Akkermansia muciniphila dapB – 4-hydroxy-tetrahydrodipicolinate reductase

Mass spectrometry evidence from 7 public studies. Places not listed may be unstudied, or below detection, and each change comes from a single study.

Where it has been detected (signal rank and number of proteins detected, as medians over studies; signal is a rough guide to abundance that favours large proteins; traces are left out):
cultured cells: no. 320 of 1400 (5 studies, 30 to 490)
feces (Mus musculus with Bacteroides caecimuris with Akkermansia muciniphila): no. 1600 of 3900 (1 study)

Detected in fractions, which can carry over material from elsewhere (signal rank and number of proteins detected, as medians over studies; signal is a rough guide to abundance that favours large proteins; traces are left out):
cultured cells, extracellular vesicles: no. 100 of 1500 (1 study)
cultured cells, EV-free supernatant: no. 150 of 1000 (1 study)

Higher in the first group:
feces of gnotobiotic mice colonized with Bacteroides caecimuris | added Akkermansia muciniphila vs Bacteroides caecimuris alone, in control mice | quantified only in wild type, +Akkermansia (n=6)
feces of gnotobiotic mice colonized with Bacteroides caecimuris | added Akkermansia muciniphila vs Bacteroides caecimuris alone, in Hsp60-deleted mice | quantified only in Hsp60 deletion, +Akkermansia (n=6)

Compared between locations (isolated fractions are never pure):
secreted fractions of Akkermansia muciniphila culture medium | extracellular vesicles vs EV-free supernatant | 40-fold lower (n=3)